Title: Ighv1-20 (Immunoglobulin heavy variable V1-20), Mus musculus [A0A0A6YX66]

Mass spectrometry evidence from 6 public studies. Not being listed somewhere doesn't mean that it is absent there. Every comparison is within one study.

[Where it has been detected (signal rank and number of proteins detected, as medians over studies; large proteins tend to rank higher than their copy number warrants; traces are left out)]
  blood plasma — #400 of 930 (2 studies, 150 to 650)
  cerebrospinal fluid — #1700 of 2800 (1 study)
  kidney glomerulus — #5000 of 8800 (1 study)

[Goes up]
  blood plasma of haptoglobin-knockout mice; 12 days after Trypanosoma brucei brucei infection vs before infection, in haptoglobin-knockout mice: quantified only in Hp-/-, infected (n=3)

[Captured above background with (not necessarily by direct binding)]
  immunoprecipitates from mouse hippocampus extract; anti-α5 IP vs anti-Gria2/3 control IP: 2.1x (n=4)